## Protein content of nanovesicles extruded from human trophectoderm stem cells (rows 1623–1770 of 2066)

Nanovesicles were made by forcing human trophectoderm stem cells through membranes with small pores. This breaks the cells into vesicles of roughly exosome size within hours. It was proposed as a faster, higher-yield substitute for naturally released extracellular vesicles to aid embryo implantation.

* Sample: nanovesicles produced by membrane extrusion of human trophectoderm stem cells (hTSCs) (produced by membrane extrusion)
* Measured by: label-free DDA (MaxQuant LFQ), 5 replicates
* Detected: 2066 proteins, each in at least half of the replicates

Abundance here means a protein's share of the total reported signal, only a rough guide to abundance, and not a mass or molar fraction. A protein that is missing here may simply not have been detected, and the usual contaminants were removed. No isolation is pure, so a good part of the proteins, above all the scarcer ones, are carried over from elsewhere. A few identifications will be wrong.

| Rank | Symbol | Name | Abundance (ppm) | Found in |
| --- | --- | --- | --- | --- |
| 1623 | HDHD5 | Haloacid dehalogenase-like hydrolase domain-containing 5 | 36 | 4/5 |
| 1624 | POGLUT3 | Protein O-glucosyltransferase 3 | 36 | 3/5 |
| 1625 | SLC12A7 | Solute carrier family 12 member 7 | 36 | 5/5 |
| 1626 | EIF3K | Eukaryotic translation initiation factor 3 subunit K | 36 | 3/5 |
| 1627 | SLC16A1 | Monocarboxylate transporter 1 | 36 | 4/5 |
| 1628 | DDX27 | Probable ATP-dependent RNA helicase DDX27 | 36 | 5/5 |
| 1629 | EFHD2 | EF-hand domain-containing protein D2 | 35 | 4/5 |
| 1630 | NDUFA5 | NADH dehydrogenase [ubiquinone] 1 alpha subcomplex subunit 5 | 35 | 5/5 |
| 1631 | NAA10 | N-alpha-acetyltransferase 10 | 35 | 4/5 |
| 1632 | CORO7 | Coronin-7 | 35 | 4/5 |
| 1633 | GAA | Lysosomal alpha-glucosidase | 35 | 3/5 |
| 1634 | PTK7 | Inactive tyrosine-protein kinase 7 | 35 | 5/5 |
| 1635 | MESD | LRP chaperone MESD | 35 | 3/5 |
| 1636 | FAHD2A/FAHD2B | Oxaloacetate tautomerase FAHD2A, mitochondrial | 35 | 5/5 |
| 1637 | FBLN1 | Fibulin-1 | 35 | 3/5 |
| 1638 | ACOT8 | Acyl-coenzyme A thioesterase 8 | 35 | 4/5 |
| 1639 | POP1 | Ribonucleases P/MRP protein subunit POP1 | 35 | 5/5 |
| 1640 | ALG9 | Alpha-1,2-mannosyltransferase ALG9 | 35 | 4/5 |
| 1641 | ADGRE5 | Adhesion G protein-coupled receptor E5 | 35 | 4/5 |
| 1642 | NIFK | MKI67 FHA domain-interacting nucleolar phosphoprotein | 35 | 5/5 |
| 1643 | IGFBP5 | Insulin-like growth factor-binding protein 5 | 35 | 4/5 |
| 1644 | PURB | Transcriptional regulator protein Pur-beta | 35 | 5/5 |
| 1645 | B3GAT3 | Galactosylgalactosylxylosylprotein 3-beta-glucuronosyltransferase 3 | 34 | 4/5 |
| 1646 | ARHGAP17 | Rho GTPase-activating protein 17 | 34 | 5/5 |
| 1647 | LPCAT4 | Lysophospholipid acyltransferase LPCAT4 | 34 | 5/5 |
| 1648 | WDR44 | WD repeat-containing protein 44 | 34 | 5/5 |
| 1649 | PDPR | Pyruvate dehydrogenase phosphatase regulatory subunit, mitochondrial | 34 | 5/5 |
| 1650 | SERPINB6 | Serpin B6 | 34 | 4/5 |
| 1651 | STXBP1 | Syntaxin-binding protein 1 | 34 | 4/5 |
| 1652 | STX6 | Syntaxin-6 | 34 | 4/5 |
| 1653 | BAZ1B | Tyrosine-protein kinase BAZ1B | 34 | 5/5 |
| 1654 | USP7 | Ubiquitin carboxyl-terminal hydrolase 7 | 34 | 3/5 |
| 1655 | DHX36 | ATP-dependent DNA/RNA helicase DHX36 | 34 | 5/5 |
| 1656 | DBT | Lipoamide acyltransferase component of branched-chain alpha-keto acid dehydrogenase complex, mitochondrial | 34 | 5/5 |
| 1657 | KPNA6/KPNA5 | Importin subunit alpha-7 | 34 | 4/5 |
| 1658 | VAV2 | Guanine nucleotide exchange factor VAV2 | 34 | 3/5 |
| 1659 | NF1 | Neurofibromin | 34 | 5/5 |
| 1660 | NXF1 | Nuclear RNA export factor 1 | 33 | 5/5 |
| 1661 | ARMT1 | Damage-control phosphatase ARMT1 | 33 | 3/5 |
| 1662 | MRPS18B | Small ribosomal subunit protein mS40 | 33 | 3/5 |
| 1663 | RBM4 | RNA-binding protein 4 | 33 | 4/5 |
| 1664 | SLC27A1 | Long-chain fatty acid transport protein 1 | 33 | 3/5 |
| 1665 | RBM28 | RNA-binding protein 28 | 33 | 5/5 |
| 1666 | EHD3 | EH domain-containing protein 3 | 33 | 3/5 |
| 1667 | ABI1 | Abl interactor 1 | 33 | 3/5 |
| 1668 | FILIP1L | Filamin A-interacting protein 1-like | 33 | 4/5 |
| 1669 | RCN3 | Reticulocalbin-3 | 33 | 5/5 |
| 1670 | SEC61A1 | Protein transport protein Sec61 subunit alpha isoform 1 | 32 | 5/5 |
| 1671 | GPX1 | Glutathione peroxidase 1 | 32 | 4/5 |
| 1672 | GPAA1 | GPI-anchor transamidase component GPAA1 | 32 | 4/5 |
| 1673 | CNPY2 | Protein canopy homolog 2 | 32 | 3/5 |
| 1674 | MEAK7 | MTOR-associated protein MEAK7 | 32 | 3/5 |
| 1675 | PCM1 | Pericentriolar material 1 protein | 32 | 4/5 |
| 1676 | RAB4A | Ras-related protein Rab-4A | 32 | 3/5 |
| 1677 | MRPL18 | Large ribosomal subunit protein uL18m | 32 | 4/5 |
| 1678 | PPP2R2A | Serine/threonine-protein phosphatase 2A 55 kDa regulatory subunit B alpha isoform | 32 | 3/5 |
| 1679 | NEK7 | Serine/threonine-protein kinase Nek7 | 32 | 3/5 |
| 1680 | NIPSNAP2 | Protein NipSnap homolog 2 | 32 | 3/5 |
| 1681 | DDX50 | ATP-dependent RNA helicase DDX50 | 32 | 5/5 |
| 1682 | LPCAT2 | Lysophosphatidylcholine acyltransferase 2 | 32 | 4/5 |
| 1683 | CYCS | Cytochrome c | 32 | 4/5 |
| 1684 | ASCC2 | Activating signal cointegrator 1 complex subunit 2 | 31 | 3/5 |
| 1685 | FKBP1A | Peptidyl-prolyl cis-trans isomerase FKBP1A | 31 | 3/5 |
| 1686 | LAMTOR2 | Ragulator complex protein LAMTOR2 | 31 | 4/5 |
| 1687 | MFN1 | Mitofusin-1 | 31 | 3/5 |
| 1688 | GALNT3 | Polypeptide N-acetylgalactosaminyltransferase 3 | 31 | 5/5 |
| 1689 | EML2 | Echinoderm microtubule-associated protein-like 2 | 31 | 3/5 |
| 1690 | XPO5 | Exportin-5 | 31 | 3/5 |
| 1691 | MT-ND1 | NADH-ubiquinone oxidoreductase chain 1 | 31 | 4/5 |
| 1692 | PRMT5 | Protein arginine N-methyltransferase 5 | 31 | 3/5 |
| 1693 | FTL | Ferritin light chain | 31 | 3/5 |
| 1694 | TEX10 | Testis-expressed protein 10 | 31 | 4/5 |
| 1695 | CLCN3 | H(+)/Cl(-) exchange transporter 3 | 31 | 5/5 |
| 1696 | RETSAT | All-trans-retinol 13,14-reductase | 31 | 4/5 |
| 1697 | HMGB2 | High mobility group protein B2 | 31 | 4/5 |
| 1698 | GOLM1 | Golgi membrane protein 1 | 31 | 5/5 |
| 1699 | APP | Amyloid-beta precursor protein | 31 | 3/5 |
| 1700 | PRKAR2A | cAMP-dependent protein kinase type II-alpha regulatory subunit | 31 | 4/5 |
| 1701 | SYNJ2BP | Synaptojanin-2-binding protein | 31 | 3/5 |
| 1702 | KIRREL1 | Kin of IRRE-like protein 1 | 30 | 5/5 |
| 1703 | ARMCX1 | Armadillo repeat-containing X-linked protein 1 | 30 | 5/5 |
| 1704 | PRKCD | Protein kinase C delta type | 30 | 5/5 |
| 1705 | PPP6R1 | Serine/threonine-protein phosphatase 6 regulatory subunit 1 | 30 | 5/5 |
| 1706 | PURA | Transcriptional activator protein Pur-alpha | 30 | 5/5 |
| 1707 | STX8 | Syntaxin-8 | 30 | 5/5 |
| 1708 | CDK11A/CDK11B | Cyclin-dependent kinase 11A | 30 | 3/5 |
| 1709 | ATP6V0D1 | V-type proton ATPase subunit d 1 | 30 | 3/5 |
| 1710 | NMT2 | Glycylpeptide N-tetradecanoyltransferase 2 | 30 | 4/5 |
| 1711 | SYPL1 | Synaptophysin-like protein 1 | 30 | 3/5 |
| 1712 | TP53I11 | Tumor protein p53-inducible protein 11 | 30 | 3/5 |
| 1713 | ATP6V1D | V-type proton ATPase subunit D | 30 | 3/5 |
| 1714 | STRN4 | Striatin-4 | 30 | 4/5 |
| 1715 | HIBCH | 3-hydroxyisobutyryl-CoA hydrolase, mitochondrial | 30 | 4/5 |
| 1716 | RAB35 | Ras-related protein Rab-35 | 30 | 3/5 |
| 1717 | PYM1 | Partner of Y14 and mago | 30 | 4/5 |
| 1718 | ANKZF1 | tRNA endonuclease ANKZF1 | 29 | 3/5 |
| 1719 | GSPT1 | Eukaryotic peptide chain release factor GTP-binding subunit ERF3A | 29 | 3/5 |
| 1720 | NCAPD2 | Condensin complex subunit 1 | 29 | 3/5 |
| 1721 | MCCC1 | Methylcrotonoyl-CoA carboxylase subunit alpha, mitochondrial | 29 | 4/5 |
| 1722 | FAM98A | Protein FAM98A | 29 | 4/5 |
| 1723 | STBD1 | Starch-binding domain-containing protein 1 | 29 | 4/5 |
| 1724 | WDR3 | WD repeat-containing protein 3 | 29 | 4/5 |
| 1725 | HGS | Hepatocyte growth factor-regulated tyrosine kinase substrate | 29 | 4/5 |
| 1726 | SLC4A7 | Sodium bicarbonate cotransporter 3 | 29 | 4/5 |
| 1727 | MPG | DNA-3-methyladenine glycosylase | 29 | 3/5 |
| 1728 | TNKS1BP1 | 182 kDa tankyrase-1-binding protein | 29 | 4/5 |
| 1729 | DIABLO | Diablo IAP-binding mitochondrial protein | 29 | 3/5 |
| 1730 | ACSS2 | Acetyl-coenzyme A synthetase, cytoplasmic | 28 | 4/5 |
| 1731 | M0R2C6 | Seryl-tRNA synthetase | 28 | 4/5 |
| 1732 | TBRG4 | FAST kinase domain-containing protein 4 | 28 | 3/5 |
| 1733 | DHX57 | Putative ATP-dependent RNA helicase DHX57 | 28 | 5/5 |
| 1734 | ECHDC1 | Ethylmalonyl-CoA decarboxylase | 28 | 4/5 |
| 1735 | DGKA | Diacylglycerol kinase alpha | 28 | 4/5 |
| 1736 | GMPPA | Mannose-1-phosphate guanylyltransferase regulatory subunit alpha | 28 | 4/5 |
| 1737 | HINT2 | Adenosine 5'-monophosphoramidase HINT2 | 28 | 4/5 |
| 1738 | CACYBP | Calcyclin-binding protein | 28 | 4/5 |
| 1739 | SEC23IP | SEC23-interacting protein | 28 | 3/5 |
| 1740 | CRTAP | Cartilage-associated protein | 28 | 3/5 |
| 1741 | HIP1 | Huntingtin-interacting protein 1 | 28 | 5/5 |
| 1742 | ARPC5 | Actin-related protein 2/3 complex subunit 5 | 27 | 3/5 |
| 1743 | HSPA13 | Heat shock 70 kDa protein 13 | 27 | 4/5 |
| 1744 | CD109 | CD109 antigen | 27 | 4/5 |
| 1745 | YIPF6 | Protein YIPF6 | 27 | 3/5 |
| 1746 | MCCC2 | Methylcrotonoyl-CoA carboxylase beta chain, mitochondrial | 27 | 3/5 |
| 1747 | TAMM41 | Phosphatidate cytidylyltransferase, mitochondrial | 27 | 4/5 |
| 1748 | SDF2 | Stromal cell-derived factor 2 | 27 | 3/5 |
| 1749 | WDR46 | WD repeat-containing protein 46 | 27 | 4/5 |
| 1750 | SCAMP4 | Secretory carrier-associated membrane protein 4 | 27 | 3/5 |
| 1751 | AAK1 | AP2-associated protein kinase 1 | 27 | 4/5 |
| 1752 | TPP1 | Tripeptidyl-peptidase 1 | 27 | 3/5 |
| 1753 | SMARCA1 | SWI/SNF-related matrix-associated actin-dependent regulator of chromatin subfamily A member 1 | 27 | 3/5 |
| 1754 | STIM1 | Stromal interaction molecule 1 | 27 | 4/5 |
| 1755 | MAP3K20 | Mitogen-activated protein kinase kinase kinase 20 | 27 | 4/5 |
| 1756 | RELA | Transcription factor p65 | 27 | 4/5 |
| 1757 | TSR1 | Pre-rRNA-processing protein TSR1 homolog | 26 | 3/5 |
| 1758 | EXOC6B | Exocyst complex component 6B | 26 | 5/5 |
| 1759 | PIK3R4 | Phosphoinositide 3-kinase regulatory subunit 4 | 26 | 5/5 |
| 1760 | AP2S1 | AP-2 complex subunit sigma | 26 | 3/5 |
| 1761 | MDH1 | Malate dehydrogenase, cytoplasmic | 26 | 3/5 |
| 1762 | TRNT1 | CCA tRNA nucleotidyltransferase 1, mitochondrial | 26 | 3/5 |
| 1763 | KDSR | 3-ketodihydrosphingosine reductase | 26 | 3/5 |
| 1764 | CDH2 | Cadherin-2 | 26 | 4/5 |
| 1765 | MRPL14 | Large ribosomal subunit protein uL14m | 26 | 4/5 |
| 1766 | ATL2 | Atlastin-2 | 26 | 5/5 |
| 1767 | PPAN | Suppressor of SWI4 1 homolog | 26 | 4/5 |
| 1768 | TEX264 | Testis-expressed protein 264 | 26 | 4/5 |
| 1769 | ABCB6 | ATP-binding cassette sub-family B member 6 | 26 | 4/5 |
| 1770 | MRPS23 | Small ribosomal subunit protein mS23 | 26 | 5/5 |